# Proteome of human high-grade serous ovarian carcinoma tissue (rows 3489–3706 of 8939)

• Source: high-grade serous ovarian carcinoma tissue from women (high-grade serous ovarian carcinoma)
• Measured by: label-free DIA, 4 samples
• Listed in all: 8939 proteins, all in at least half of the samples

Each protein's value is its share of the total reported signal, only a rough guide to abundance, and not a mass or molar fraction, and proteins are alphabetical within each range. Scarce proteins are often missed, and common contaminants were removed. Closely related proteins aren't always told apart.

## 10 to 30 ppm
Gene	Name
AARS2	Alanine--tRNA ligase, mitochondrial
ACAP2	Arf-GAP with coiled-coil, ANK repeat and PH domain-containing protein 2
ACTR10	Actin-related protein 10
ADA	Adenosine deaminase
AKAP9	A-kinase anchor protein 9
AKT1S1	Proline-rich AKT1 substrate 1
ALDH3B1	Aldehyde dehydrogenase family 3 member B1
ANKLE2	Ankyrin repeat and LEM domain-containing protein 2
APOL1	Apolipoprotein L1
ARMC8	Armadillo repeat-containing protein 8
ASNS	Asparagine synthetase [glutamine-hydrolyzing]
ATPAF1	ATP synthase mitochondrial F1 complex assembly factor 1
BCS1L	Mitochondrial chaperone BCS1
BLOC1S1	Biogenesis of lysosome-related organelles complex 1 subunit 1
BPHL	Serine hydrolase BPHL
BRI3BP	BRI3-binding protein
BRK1	Protein BRICK1
CARD19	Caspase recruitment domain-containing protein 19
CASP7	Caspase-7
CAV2	Caveolin-2
CC2D1A	Coiled-coil and C2 domain-containing protein 1A
CCDC93	Coiled-coil domain-containing protein 93
CDC23	Cell division cycle protein 23 homolog
CDC42BPB	Serine/threonine-protein kinase MRCK beta
CDH6	Cadherin-6
CDS2	Phosphatidate cytidylyltransferase 2
CEBPZ	CCAAT/enhancer-binding protein zeta
CHD3	Chromodomain-helicase-DNA-binding protein 3
CLASP1	CLIP-associating protein 1
CNOT2	CCR4-NOT transcription complex subunit 2
COMMD4	COMM domain-containing protein 4
COPS7A	COP9 signalosome complex subunit 7a
COQ6	Ubiquinone biosynthesis monooxygenase COQ6, mitochondrial
COX6A1	Cytochrome c oxidase subunit 6A1, mitochondrial
CPSF1	Cleavage and polyadenylation specificity factor subunit 1
CPSF2	Cleavage and polyadenylation specificity factor subunit 2
CRP	C-reactive protein
CTU1	Cytoplasmic tRNA 2-thiolation protein 1
CWC15	Spliceosome-associated protein CWC15 homolog
CYB5R2	NADH-cytochrome b5 reductase 2
CYP2U1	Cytochrome P450 2U1
DHRS7B	Dehydrogenase/reductase SDR family member 7B
DLGAP4	Disks large-associated protein 4
DNAJC5	DnaJ homolog subfamily C member 5
DPF2	Zinc finger protein ubi-d4
DYNLT1	Dynein light chain Tctex-type 1
EI24	Etoposide-induced protein 2.4 homolog
ELP2	Elongator complex protein 2
EMG1	Ribosomal RNA small subunit methyltransferase NEP1
ERC1	ELKS/Rab6-interacting/CAST family member 1
ERCC6	DNA excision repair protein ERCC-6
ESPL1	Separin
EXOC2	Exocyst complex component 2
EXOSC7	Exosome complex component RRP42
FAM107B	Protein FAM107B
FBLN5	Fibulin-5
FBXL12	F-box/LRR-repeat protein 12
FBXO2	F-box only protein 2
FBXO7	F-box only protein 7
FHL3	Four and a half LIM domains protein 3
FIP1L1	Pre-mRNA 3'-end-processing factor FIP1
FMNL1	Formin-like protein 1
FNBP1L	Formin-binding protein 1-like
FOLR2	Folate receptor beta
FTO	Alpha-ketoglutarate-dependent dioxygenase FTO
GABPA	GA-binding protein alpha chain
GALK2	N-acetylgalactosamine kinase
GCC1	GRIP and coiled-coil domain-containing protein 1
GCLM	Glutamate--cysteine ligase regulatory subunit
GDAP2	Ganglioside-induced differentiation-associated protein 2
GGACT	Gamma-glutamylaminecyclotransferase
GIT1	ARF GTPase-activating protein GIT1
GNAI1	Guanine nucleotide-binding protein G(i) subunit alpha-1
GNAQ	Guanine nucleotide-binding protein G(q) subunit alpha
GPR107	Protein GPR107
GTF3C2	General transcription factor 3C polypeptide 2
GTF3C4	General transcription factor 3C polypeptide 4
H1-1	Histone H1.1
HABP2	Factor VII-activating protease
HDAC6	Protein deacetylase HDAC6
HDDC2	5'-deoxynucleotidase HDDC2
HEATR1	HEAT repeat-containing protein 1
HECTD1	E3 ubiquitin-protein ligase HECTD1
HLA-DQB1	HLA class II histocompatibility antigen, DQ beta 1 chain
HSDL1	Inactive hydroxysteroid dehydrogenase-like protein 1
HSP90AA4P	Putative heat shock protein HSP 90-alpha A4
IDUA	Alpha-L-iduronidase
IGHV3-35	Probable non-functional immunoglobulin heavy variable 3-35
IGKV1D-33/IGKV1-33	Immunoglobulin kappa variable 1D-33
INTS11	Integrator complex subunit 11
INTS3	Integrator complex subunit 3
KDM3B	Lysine-specific demethylase 3B
LIG3	DNA ligase 3
LIPA	Lysosomal acid lipase/cholesteryl ester hydrolase
MACF1	Microtubule-actin cross-linking factor 1, isoforms 1/2/3/4/5
MAN1A2	Mannosyl-oligosaccharide 1,2-alpha-mannosidase IB
MAN2A1	Alpha-mannosidase 2
MAPK9	Mitogen-activated protein kinase 9
ME1	NADP-dependent malic enzyme
MED24	Mediator of RNA polymerase II transcription subunit 24
METTL1	tRNA (guanine-N(7)-)-methyltransferase
MMAB	Corrinoid adenosyltransferase MMAB
MPO	Myeloperoxidase
MPP1	55 kDa erythrocyte membrane protein
MROH1	Maestro heat-like repeat-containing protein family member 1
MRPL16	Large ribosomal subunit protein uL16m
MRPL20	Large ribosomal subunit protein bL20m
MRPL21	Large ribosomal subunit protein bL21m
MRPL40	Large ribosomal subunit protein mL40
MRPL43	Large ribosomal subunit protein mL43
MRPL55	Large ribosomal subunit protein mL55
MRPS28	Small ribosomal subunit protein bS1m
MRRF	Ribosome-recycling factor, mitochondrial
MSRB2	Methionine-R-sulfoxide reductase B2, mitochondrial
MTIF2	Translation initiation factor IF-2, mitochondrial
NAA50	N-alpha-acetyltransferase 50
NCOA5	Nuclear receptor coactivator 5
NFKBIA	NF-kappa-B inhibitor alpha
NOC2L	Nucleolar complex protein 2 homolog
NOL7	U3 small nucleolar RNA-associated protein NOL7
NOL9	Polynucleotide 5'-hydroxyl-kinase NOL9
NRBP1	Nuclear receptor-binding protein
NT5DC1	5'-nucleotidase domain-containing protein 1
NUDT19	Acyl-coenzyme A diphosphatase NUDT19
OCLN	Occludin
OPA3	Optic atrophy 3 protein
PALM2AKAP2	PALM2-AKAP2 fusion protein
PANK4	4'-phosphopantetheine phosphatase
PAXX	Protein PAXX
PBXIP1	Pre-B-cell leukemia transcription factor-interacting protein 1
PCNT	Pericentrin
PDXP	Chronophin
PEX11B	Peroxisomal membrane protein 11B
PEX19	Peroxisomal biogenesis factor 19
PIGT	GPI-anchor transamidase component PIGT
PLEKHA5	Pleckstrin homology domain-containing family A member 5
PLEKHO2	Pleckstrin homology domain-containing family O member 2
PLTP	Phospholipid transfer protein
PLXDC2	Plexin domain-containing protein 2
PNKD	Probable thioesterase PNKD
PNKP	Bifunctional polynucleotide phosphatase/kinase
POLD2	DNA polymerase delta subunit 2
POLE3	DNA polymerase epsilon subunit 3
PPP1R18	Phostensin
PPP1R1B	Protein phosphatase 1 regulatory subunit 1B
PPP2R5E	Serine/threonine-protein phosphatase 2A 56 kDa regulatory subunit epsilon isoform
PPP4R1	Serine/threonine-protein phosphatase 4 regulatory subunit 1
PPP6R1	Serine/threonine-protein phosphatase 6 regulatory subunit 1
PPWD1	Peptidylprolyl isomerase domain and WD repeat-containing protein 1
PTBP3	Polypyrimidine tract-binding protein 3
PTGFRN	Prostaglandin F2 receptor negative regulator
PTPN12	Tyrosine-protein phosphatase non-receptor type 12
PXN	Paxillin
PYCR1	Pyrroline-5-carboxylate reductase 1, mitochondrial
RAB32	Ras-related protein Rab-32
RABGAP1L	Rab GTPase-activating protein 1-like
RALBP1	RalA-binding protein 1
RALGAPB	Ral GTPase-activating protein subunit beta
RB1CC1	RB1-inducible coiled-coil protein 1
RELCH	RAB11-binding protein RELCH
RFX5	DNA-binding protein RFX5
RHAG	Ammonium transporter Rh type A
SAFB2	Scaffold attachment factor B2
SELENOI	Ethanolaminephosphotransferase 1
SELENOT	Thioredoxin reductase-like selenoprotein T
SHFL	Shiftless antiviral inhibitor of ribosomal frameshifting protein
SLC25A25	Mitochondrial adenyl nucleotide antiporter SLC25A25
SLC33A1	Acetyl-coenzyme A transporter 1
SMAD2	Mothers against decapentaplegic homolog 2
SMARCA1	SWI/SNF-related matrix-associated actin-dependent regulator of chromatin subfamily A member 1
SMARCC1	SWI/SNF complex subunit SMARCC1
SMPD4	Sphingomyelin phosphodiesterase 4
SORBS2	Sorbin and SH3 domain-containing protein 2
SORBS3	Vinexin
SPAG9	C-Jun-amino-terminal kinase-interacting protein 4
SPG21	Maspardin
SPINT2	Kunitz-type protease inhibitor 2
SPTA1	Spectrin alpha chain, erythrocytic 1
SRP19	Signal recognition particle 19 kDa protein
SSH3	Protein phosphatase Slingshot homolog 3
STAM2	Signal transducing adapter molecule 2
STAT5B	Signal transducer and activator of transcription 5B
STRIP1	Striatin-interacting protein 1
STX5	Syntaxin-5
SUSD2	Sushi domain-containing protein 2
TBRG4	FAST kinase domain-containing protein 4
THOP1	Thimet oligopeptidase
TIGAR	Fructose-2,6-bisphosphatase TIGAR
TJP1	Tight junction protein 1
TM7SF2	Delta(14)-sterol reductase TM7SF2
TMEM214	Transmembrane protein 214
TMEM41A	Transmembrane protein 41A
TMEM65	Transmembrane protein 65
TNC	Tenascin
TOMM7	Mitochondrial import receptor subunit TOM7 homolog
TOR1A	Torsin-1A
TRAPPC4	Trafficking protein particle complex subunit 4
TRIAP1	TP53-regulated inhibitor of apoptosis 1
TRMT5	tRNA (guanine(37)-N(1))-methyltransferase
TSSC4	U5 small nuclear ribonucleoprotein TSSC4
TUSC3	Dolichyl-diphosphooligosaccharide--protein glycosyltransferase subunit TUSC3
UBE2E2	Ubiquitin-conjugating enzyme E2 E2
UBE3A	Ubiquitin-protein ligase E3A
UBE3C	Ubiquitin-protein ligase E3C
UBL4A	Ubiquitin-like protein 4A
UQCC2	Ubiquinol-cytochrome c reductase complex assembly factor 2
URM1	Ubiquitin-related modifier 1
VPS13A	Intermembrane lipid transfer protein VPS13A
VPS45	Vacuolar protein sorting-associated protein 45
WDR36	WD repeat-containing protein 36
WDR48	WD repeat-containing protein 48
WIPI2	WD repeat domain phosphoinositide-interacting protein 2
WLS	Protein wntless homolog
WNK1	Serine/threonine-protein kinase WNK1
YIPF4	Protein YIPF4
ZC3H11A	Zinc finger CCCH domain-containing protein 11A
ZNF185	Zinc finger protein 185
ZNF638	Zinc finger protein 638